# Aflatoxin B1 aldehyde reductase member 4 (AKR7L) in Homo sapiens

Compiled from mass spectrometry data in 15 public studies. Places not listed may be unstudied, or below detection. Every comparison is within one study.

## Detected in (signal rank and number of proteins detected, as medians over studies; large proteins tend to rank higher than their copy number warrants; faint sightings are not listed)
• urinary bladder	rank 380 of 1600 (1 study)
• aortic smooth muscle cells	rank 1200 of 5300 (1 study)
• Caki-1 cells	rank 1000 of 2200 (1 study)
• kidney	rank 1800 of 6400 (1 study)
• 786-O cells	rank 930 of 1600 (1 study)
• thyroid	rank 1100 of 1900 (1 study)
• ventricular zone	rank 1600 of 2600 (1 study)
• MCF10A cells	rank 2900 of 8300 (2 studies, 2300 to 3400)
• HT-29 cells	rank 3100 of 8300 (2 studies, 2400 to 3700)
• PANC-1 cells	rank 3500 of 8400 (1 study)
• breast tumor	rank 2600 of 4600 (1 study)
• RKO cells	rank 4800 of 7400 (1 study)

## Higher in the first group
• human neocortex-derived neuroepithelial stem cell cultures; 120 days of differentiation vs undifferentiated stem cells: 3.2x (n=2)
• human SW620 colorectal adenocarcinoma cells vs human SW480 colorectal adenocarcinoma cells; SW620 vs SW480 cells: 4.9x (n=3)

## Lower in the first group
• adrenal gland tissue from children; adrenocortical tumour vs normal adrenal tissue: 1.9x (n=32)

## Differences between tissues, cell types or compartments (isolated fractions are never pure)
• Homo sapiens; HT-29 cells vs iPSCs: 2.8x higher (n=3)
• laser-microdissected formalin-fixed paraffin-embedded lung sections from people with idiopathic pulmonary fibrosis; blood vessels vs alveoli: 5.2x higher (n=3)